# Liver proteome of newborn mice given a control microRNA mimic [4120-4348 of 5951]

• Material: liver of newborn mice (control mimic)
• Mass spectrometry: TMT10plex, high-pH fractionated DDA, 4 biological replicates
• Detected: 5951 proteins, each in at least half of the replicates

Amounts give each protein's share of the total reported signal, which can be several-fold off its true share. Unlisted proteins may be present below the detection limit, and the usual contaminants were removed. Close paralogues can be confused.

rank,gene,accession,description,share (ppm)
4120,Casq1,O09165,Calsequestrin-1,18
4121,Trmt1,Q3TX08,tRNA (guanine(26)-N(2))-dimethyltransferase,18
4122,Ttyh2,Q3TH73,Protein tweety homolog 2,18
4123,Cog8,Q9JJA2,Conserved oligomeric Golgi complex subunit 8,18
4124,Ddx51,Q6P9R1,ATP-dependent RNA helicase DDX51,18
4125,Rabgef1,Q9JM13,Rab5 GDP/GTP exchange factor,18
4126,Aspa,Q8R3P0,Aspartoacylase,18
4127,Tnpo2,Q99LG2,Transportin-2,18
4128,Gabpa,Q00422,GA-binding protein alpha chain,18
4129,Stx17,Q9D0I4,Syntaxin-17,18
4130,Sdc1,P18828,Syndecan-1,17
4131,Mcur1,Q9CXD6,Mitochondrial calcium uniporter regulator 1,17
4132,Actr10,Q9QZB7,Actin-related protein 10,17
4133,Wdr18,Q4VBE8,WD repeat-containing protein 18,17
4134,Coq8b,Q566J8,"Atypical kinase COQ8B, mitochondrial",17
4135,Top3b,Q9Z321,DNA topoisomerase 3-beta-1,17
4136,Noc2l,Q9WV70,Nucleolar complex protein 2 homolog,17
4137,Rac2,Q05144,Ras-related C3 botulinum toxin substrate 2,17
4138,Plgrkt,Q9D3P8,Plasminogen receptor (KT),17
4139,Clec12a,Q504P2,C-type lectin domain family 12 member A,17
4140,Tacc2,Q9JJG0,Transforming acidic coiled-coil-containing protein 2,17
4141,Tmem177,Q8BPE4,Transmembrane protein 177,17
4142,Mrps33,Q9D2R8,Small ribosomal subunit protein mS33,17
4143,Slc44a2,Q8BY89,Choline transporter-like protein 2,17
4144,Flt4,P35917,Vascular endothelial growth factor receptor 3,17
4145,Orc6,Q9WUJ8,Origin recognition complex subunit 6,17
4146,Tor1a,Q9ER39,Torsin-1A,17
4147,Dnajb2,Q9QYI5,DnaJ homolog subfamily B member 2,17
4148,Pip4k2c,Q91XU3,Phosphatidylinositol 5-phosphate 4-kinase type-2 gamma,17
4149,Cdc42ep4,Q9JM96,Cdc42 effector protein 4,17
4150,Pak4,Q8BTW9,Serine/threonine-protein kinase PAK 4,17
4151,Map2k6,P70236,Dual specificity mitogen-activated protein kinase kinase 6,17
4152,Palm3,A2TJV2,Paralemmin-3,17
4153,Dynll2,Q9D0M5,"Dynein light chain 2, cytoplasmic",17
4154,Arf2,Q8BSL7,ADP-ribosylation factor 2,17
4155,Qsox1,Q8BND5,Sulfhydryl oxidase 1,17
4156,Cdc34,Q8CFI2,Ubiquitin-conjugating enzyme E2 R1,17
4157,Vasn,Q9CZT5,Vasorin,17
4158,Ptpra,P18052,Receptor-type tyrosine-protein phosphatase alpha,17
4159,Vps41,Q5KU39,Vacuolar protein sorting-associated protein 41 homolog,17
4160,Dock8,Q8C147,Dedicator of cytokinesis protein 8,17
4161,Cdk4,P30285,Cyclin-dependent kinase 4,17
4162,Lrrc8d,Q8BGR2,Volume-regulated anion channel subunit LRRC8D,17
4163,Pla2g15,Q8VEB4,Lysosomal phospholipase A and acyltransferase,17
4164,Ctss,O70370,Cathepsin S,17
4165,Sec11c,Q9D8V7,Signal peptidase complex catalytic subunit SEC11C,17
4166,Lipe,P54310,Hormone-sensitive lipase,17
4167,Ap3m1,Q9JKC8,AP-3 complex subunit mu-1,17
4168,Commd7,Q8BG94,COMM domain-containing protein 7,17
4169,Rpf2,Q9JJ80,Ribosome production factor 2 homolog,17
4170,Mbd3,Q9Z2D8,Methyl-CpG-binding domain protein 3,17
4171,Ssr2,Q9CPW5,Translocon-associated protein subunit beta,17
4172,Commd3,Q63829,COMM domain-containing protein 3,17
4173,Prpsap2,Q8R574,Phosphoribosyl pyrophosphate synthase-associated protein 2,17
4174,Fmc1,Q9CR13,Protein FMC1 homolog,17
4175,Cog1,Q9Z160,Conserved oligomeric Golgi complex subunit 1,17
4176,Itm2b,O89051,Integral membrane protein 2B,17
4177,Gpr180,Q8BPS4,Integral membrane protein GPR180,17
4178,Gpat4,Q8K2C8,Glycerol-3-phosphate acyltransferase 4,17
4179,Ube2q1,Q7TSS2,Ubiquitin-conjugating enzyme E2 Q1,17
4180,Rab30,Q923S9,Ras-related protein Rab-30,17
4181,Cavin4,A2AMM0,Caveolae-associated protein 4,17
4182,Rab28,Q99KL7,Ras-related protein Rab-28,17
4183,Rcbtb2,Q99LJ7,RCC1 and BTB domain-containing protein 2,17
4184,Adgre5,Q9Z0M6,Adhesion G protein-coupled receptor E5,17
4185,Rrp1b,Q91YK2,Ribosomal RNA processing protein 1 homolog B,17
4186,Crkl,P47941,Crk-like protein,17
4187,Zfyve1,Q810J8,Zinc finger FYVE domain-containing protein 1,17
4188,Dgkh,D3YXJ0,Diacylglycerol kinase eta,17
4189,Ddx24,Q9ESV0,ATP-dependent RNA helicase DDX24,17
4190,Arih2,Q9Z1K6,E3 ubiquitin-protein ligase ARIH2,17
4191,Alox12,P39655,Polyunsaturated fatty acid lipoxygenase ALOX12,17
4192,Ghitm,Q91VC9,Growth hormone-inducible transmembrane protein,17
4193,Dr1,Q91WV0,Protein Dr1,17
4194,Slc7a8,Q9QXW9,Large neutral amino acids transporter small subunit 2,17
4195,Casq2,O09161,Calsequestrin-2,17
4196,Phactr4,Q501J7,Phosphatase and actin regulator 4,17
4197,Strn4,P58404,Striatin-4,17
4198,Tbp,P29037,TATA-box-binding protein,17
4199,Sp1,O89090,Transcription factor Sp1,17
4200,Sntb2,Q61235,Beta-2-syntrophin,17
4201,Nme7,Q9QXL8,Nucleoside diphosphate kinase homolog 7,17
4202,Cdk2ap1,O35207,Cyclin-dependent kinase 2-associated protein 1,17
4203,Zcchc8,Q9CYA6,Zinc finger CCHC domain-containing protein 8,17
4204,Q91WE4,Q91WE4,UPF0729 protein C18orf32 homolog,17
4205,Slc25a46,Q9CQS4,Mitochondrial outer membrane protein SLC25A46,17
4206,Usp16,Q99LG0,Ubiquitin carboxyl-terminal hydrolase 16,17
4207,Vars2,Q3U2A8,"Valine--tRNA ligase, mitochondrial",17
4208,Lrrc41,Q8K1C9,Leucine-rich repeat-containing protein 41,17
4209,Mtmr2,Q9Z2D1,"Phosphatidylinositol-3,5-bisphosphate 3-phosphatase MTMR2",17
4210,Tamm41,Q3TUH1,"Phosphatidate cytidylyltransferase, mitochondrial",17
4211,Taf6,Q62311,Transcription initiation factor TFIID subunit 6,17
4212,Lnpep,Q8C129,Leucyl-cystinyl aminopeptidase,17
4213,Itga4,Q00651,Integrin alpha-4,17
4214,Smyd1,P97443,Histone-lysine N-methyltransferase Smyd1,16
4215,Mtmr10,Q7TPM9,Myotubularin-related protein 10,16
4216,Atp8a1,P70704,Phospholipid-transporting ATPase IA,16
4217,Gtf2f2,Q8R0A0,General transcription factor IIF subunit 2,16
4218,Agrn,A2ASQ1,Agrin,16
4219,Apaf1,O88879,Apoptotic protease-activating factor 1,16
4220,Toe1,Q9D2E2,Target of EGR1 protein 1,16
4221,Cdkal1,Q91WE6,Threonylcarbamoyladenosine tRNA methylthiotransferase,16
4222,Hnf4a,P49698,Hepatocyte nuclear factor 4-alpha,16
4223,Pla2g4a,P47713,Cytosolic phospholipase A2,16
4224,Myl4,P09541,Myosin light chain 4,16
4225,Mtmr4,Q91XS1,"Phosphatidylinositol-3,5-bisphosphate 3-phosphatase MTMR4",16
4226,Ntmt1,Q8R2U4,N-terminal Xaa-Pro-Lys N-methyltransferase 1,16
4227,Cda,P56389,Cytidine deaminase,16
4228,Timm29,Q8BGX2,Mitochondrial import inner membrane translocase subunit Tim29,16
4229,Lsm12,Q9D0R8,Protein LSM12,16
4230,Lipa,Q9Z0M5,Lysosomal acid lipase/cholesteryl ester hydrolase,16
4231,Pafah1b2,Q61206,Platelet-activating factor acetylhydrolase IB subunit alpha2,16
4232,Nol7,Q9D7Z3,U3 small nucleolar RNA-associated protein NOL7,16
4233,Prkcb,P68404,Protein kinase C beta type,16
4234,Timd4,Q6U7R4,T-cell immunoglobulin and mucin domain-containing protein 4,16
4235,Maz,P56671,Myc-associated zinc finger protein,16
4236,Fcsk,Q7TMC8,L-fucose kinase,16
4237,Irf2bp2,E9Q1P8,Interferon regulatory factor 2-binding protein 2,16
4238,Cyp4b1,Q64462,Cytochrome P450 4B1,16
4239,Nup37,Q9CWU9,Nucleoporin Nup37,16
4240,Becn1,O88597,Beclin-1,16
4241,Mlh1,Q9JK91,DNA mismatch repair protein Mlh1,16
4242,Ehmt2,Q9Z148,Histone-lysine N-methyltransferase EHMT2,16
4243,Mrpl12,Q9DB15,Large ribosomal subunit protein bL12m,16
4244,Map2k7,Q8CE90,Dual specificity mitogen-activated protein kinase kinase 7,16
4245,Sdc4,O35988,Syndecan-4,16
4246,Mrpl18,Q9CQL5,Large ribosomal subunit protein uL18m,16
4247,Stard3,Q61542,StAR-related lipid transfer protein 3,16
4248,Hirip3,Q8BLH7,HIRA-interacting protein 3,16
4249,Mto1,Q923Z3,"5-taurinomethyluridine-[tRNA] synthase subunit MTO1, mitochondrial",16
4250,Soat1,Q61263,Sterol O-acyltransferase 1,16
4251,Bola1,Q9D8S9,BolA-like protein 1,16
4252,Aip,O08915,AH receptor-interacting protein,16
4253,Kat7,Q5SVQ0,Histone acetyltransferase KAT7,16
4254,Ciao2b,Q9D187,Cytosolic iron-sulfur assembly component 2B,16
4255,Nbeal2,Q6ZQA0,Neurobeachin-like protein 2,16
4256,Dpy19l1,A6X919,Protein C-mannosyl-transferase DPY19L1,16
4257,Zdhhc20,Q5Y5T1,Palmitoyltransferase ZDHHC20,16
4258,Cadm1,Q8R5M8,Cell adhesion molecule 1,16
4259,Kpna6,O35345,Importin subunit alpha-7,16
4260,Htt,P42859,Huntingtin,16
4261,Zcchc3,Q8BPK2,Zinc finger CCHC domain-containing protein 3,16
4262,Ints10,Q8K2A7,Integrator complex subunit 10,16
4263,Pex16,Q91XC9,Peroxisomal membrane protein PEX16,16
4264,Snupn,Q80W37,Snurportin-1,16
4265,Hyal2,O35632,Hyaluronidase-2,16
4266,Yipf4,Q8C407,Protein YIPF4,16
4267,Prpf38a,Q4FK66,Pre-mRNA-splicing factor 38A,16
4268,Miga2,Q8BK03,Mitoguardin 2,16
4269,Mta3,Q924K8,Metastasis-associated protein MTA3,16
4270,Actn3,O88990,Alpha-actinin-3,16
4271,Rcsd1,Q3UZA1,CapZ-interacting protein,16
4272,Qsox2,Q3TMX7,Sulfhydryl oxidase 2,16
4273,Mfsd10,Q9D2V8,Major facilitator superfamily domain-containing protein 10,16
4274,Csnk2a2,O54833,Casein kinase II subunit alpha',16
4275,Ccdc86,Q9JJ89,Coiled-coil domain-containing protein 86,16
4276,Pus1,Q9WU56,Pseudouridylate synthase 1 homolog,16
4277,Ckmt2,Q6P8J7,"Creatine kinase S-type, mitochondrial",16
4278,C1qa,P98086,Complement C1q subcomponent subunit A,16
4279,Sema4b,Q62179,Semaphorin-4B,16
4280,Hfe,P70387,Hereditary hemochromatosis protein homolog,16
4281,Cggbp1,Q8BHG9,CGG triplet repeat-binding protein 1,16
4282,Cog3,Q8CI04,Conserved oligomeric Golgi complex subunit 3,16
4283,Cryab,P23927,Alpha-crystallin B chain,16
4284,Slc40a1,Q9JHI9,Ferroportin,16
4285,Anapc7,Q9WVM3,Anaphase-promoting complex subunit 7,16
4286,Fchsd2,Q3USJ8,F-BAR and double SH3 domains protein 2,15
4287,Obsl1,D3YYU8,Obscurin-like protein 1,15
4288,Saal1,Q9D2C2,Protein SAAL1,15
4289,Dcaf7,P61963,DDB1- and CUL4-associated factor 7,15
4290,Ate1,Q9Z2A5,Arginyl-tRNA--protein transferase 1,15
4291,Sh3kbp1,Q8R550,SH3 domain-containing kinase-binding protein 1,15
4292,Uhrf2,Q7TMI3,E3 ubiquitin-protein ligase UHRF2,15
4293,Trim14,Q8BVW3,Tripartite motif-containing protein 14,15
4294,Tsr1,Q5SWD9,Pre-rRNA-processing protein TSR1 homolog,15
4295,Trmu,Q9DAT5,Mitochondrial tRNA-specific 2-thiouridylase 1,15
4296,Man1a2,P39098,"Mannosyl-oligosaccharide 1,2-alpha-mannosidase IB",15
4297,Pm20d1,Q8C165,N-fatty-acyl-amino acid synthase/hydrolase PM20D1,15
4298,Pafah1b3,Q61205,Platelet-activating factor acetylhydrolase IB subunit alpha1,15
4299,Washc1,Q8VDD8,WASH complex subunit 1,15
4300,Wdr36,Q3TAQ9,WD repeat domain 36,15
4301,Ngef,Q8CHT1,Ephexin-1,15
4302,Tmcc2,Q80W04,Transmembrane and coiled-coil domains protein 2,15
4303,Gipc2,Q9Z2H7,PDZ domain-containing protein GIPC2,15
4304,Tbl3,Q8C4J7,Transducin beta-like protein 3,15
4305,Fgf1,P61148,Fibroblast growth factor 1,15
4306,Ybx3,Q9JKB3,Y-box-binding protein 3,15
4307,Chka,O54804,Choline kinase alpha,15
4308,Rab4b,Q91ZR1,Ras-related protein Rab-4B,15
4309,Nrbp1,Q99J45,Nuclear receptor-binding protein,15
4310,Tent2,Q91YI6,Poly(A) RNA polymerase GLD2,15
4311,Ociad2,Q9D8W7,OCIA domain-containing protein 2,15
4312,Slc38a10,Q5I012,Solute carrier family 38 member 10,15
4313,Ada,P03958,Adenosine deaminase,15
4314,Actr1a,P61164,Alpha-centractin,15
4315,Pex11g,Q6P6M5,Peroxisomal membrane protein 11C,15
4316,Pfdn6,Q03958,Prefoldin subunit 6,15
4317,Ap5z1,Q3U829,AP-5 complex subunit zeta-1,15
4318,Chid1,Q922Q9,Chitinase domain-containing protein 1,15
4319,Ncbp1,Q3UYV9,Nuclear cap-binding protein subunit 1,15
4320,Mtss1,Q8R1S4,Protein MTSS 1,15
4321,Clptm1l,Q8BXA5,Lipid scramblase CLPTM1L,15
4322,Pank4,Q80YV4,4'-phosphopantetheine phosphatase,15
4323,Pi4k2b,Q8CBQ5,Phosphatidylinositol 4-kinase type 2-beta,15
4324,Kgd4,Q9CQX8,Alpha-ketoglutarate dehydrogenase component 4,15
4325,Diaph2,O70566,Protein diaphanous homolog 2,15
4326,Hdhd5,Q91WM2,Haloacid dehalogenase-like hydrolase domain-containing 5,15
4327,Pex13,Q9D0K1,Peroxisomal membrane protein PEX13,15
4328,Tmprss6,Q9DBI0,Transmembrane protease serine 6,15
4329,Srek1,Q8BZX4,Splicing regulatory glutamine/lysine-rich protein 1,15
4330,Uqcc5,Q8C1Q6,Ubiquinol-cytochrome c reductase complex assembly factor 5,15
4331,Card10,P58660,Caspase recruitment domain-containing protein 10,15
4332,Utp14a,Q640M1,U3 small nucleolar RNA-associated protein 14 homolog A,15
4333,Steep1,Q8VDP2,STING ER exit protein,15
4334,Ccny,Q8BGU5,Cyclin-Y,15
4335,Denr,Q9CQJ6,Density-regulated protein,15
4336,Sult1b1,Q9QWG7,Sulfotransferase 1B1,15
4337,Sdhaf1,Q3U276,"Succinate dehydrogenase assembly factor 1, mitochondrial",15
4338,Mtmr6,Q8VE11,"Phosphatidylinositol-3,5-bisphosphate 3-phosphatase MTMR6",15
4339,Tenm3,Q9WTS6,Teneurin-3,15
4340,Gimap8,Q75N62,GTPase IMAP family member 8,15
4341,Zmym4,A2A791,Zinc finger MYM-type protein 4,15
4342,Pusl1,A2ADA5,tRNA pseudouridine synthase-like 1,15
4343,Polr1c,P52432,DNA-directed RNA polymerases I and III subunit RPAC1,15
4344,Ighg1,P01869,"Ig gamma-1 chain C region, membrane-bound form",15
4345,Adgra2,Q91ZV8,Adhesion G protein-coupled receptor A2,15
4346,Spin1,Q61142,Spindlin-1,15
4347,Strip1,Q8C079,Striatin-interacting protein 1,15
4348,Prrc2b,Q7TPM1,Protein PRRC2B,15